## Polar metabolites of parental MDA-MB-231 human breast cancer cells by GC-MS

MDA-MB-231 is a widely used triple-negative human breast cancer cell line. Here the unirradiated parental cells, grown in DMEM with fetal bovine serum, were washed, freeze-dried and extracted with chloroform and methanol. The polar phase was methoximated and silylated before gas chromatography-mass spectrometry.

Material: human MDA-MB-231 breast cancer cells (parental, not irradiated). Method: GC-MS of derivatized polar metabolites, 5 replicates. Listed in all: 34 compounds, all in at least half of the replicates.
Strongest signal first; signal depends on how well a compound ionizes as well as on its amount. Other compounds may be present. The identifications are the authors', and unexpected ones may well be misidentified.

| rank | metabolite |
| --- | --- |
| 1 | Lactic acid |
| 2 | Glutamic acid |
| 3 | Proline |
| 4 | myo-Inositol |
| 5 | Glycerol |
| 6 | Hypoxanthine |
| 7 | Glycine |
| 8 | Alanine |
| 9 | Guanine |
| 10 | Valine |
| 11 | Glucose 6-phosphate |
| 12 | Serine |
| 13 | Aspartic acid |
| 14 | Uracil |
| 15 | Isoleucine |
| 16 | Lysine |
| 17 | Tyrosine |
| 18 | Threonine |
| 19 | Glucose |
| 20 | Pyroglutamic acid |
| 21 | Aminomalonic acid |
| 22 | Mannose 6-phosphate |
| 23 | Uridine |
| 24 | Creatinine |
| 25 | Ribose |
| 26 | Cysteine |
| 27 | Malic acid |
| 28 | Putrescine |
| 29 | beta-Alanine |
| 30 | Inosine |
| 31 | Glyceric acid |
| 32 | Adenine |
| 33 | Glycerol 3-phosphate |
| 34 | Glutamine |

Lactic acid, the end product of glycolysis, leads the list, followed by glutamic acid, proline and myo-inositol. Glutamine ranks near the bottom, but silylation handles glutamine poorly and part of it cyclizes to pyroglutamic acid, so its low rank probably understates its true level.